**Liver metabolites under intermittent fasting versus ad libitum feeding in Klb knockout mice (HILIC, positive mode)**

Mice lacking Klb, the gene for beta-Klotho, were kept on ad libitum feeding or switched to intermittent fasting for three weeks, and liver extracts were profiled by HILIC LC-MS in positive ion mode. Beta-Klotho is the co-receptor needed for liver responses to the endocrine hormones FGF15 and FGF21. The study links FGF15 signalling to the liver growth that follows intermittent fasting.

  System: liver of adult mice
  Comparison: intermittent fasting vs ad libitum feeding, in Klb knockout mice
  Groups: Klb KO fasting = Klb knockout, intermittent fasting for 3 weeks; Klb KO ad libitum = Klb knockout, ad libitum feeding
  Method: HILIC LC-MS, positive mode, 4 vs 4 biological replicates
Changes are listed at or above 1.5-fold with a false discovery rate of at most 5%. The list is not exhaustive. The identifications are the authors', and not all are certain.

Of 163 compounds compared, 1 was higher and none lower in “Klb KO fasting” than in “Klb KO ad libitum”.

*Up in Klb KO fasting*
{"compound": "Inosine", "factor": "1.9-fold", "consistent replicates": "4/4"}

Inosine passed the test for a higher level under intermittent fasting in these knockouts.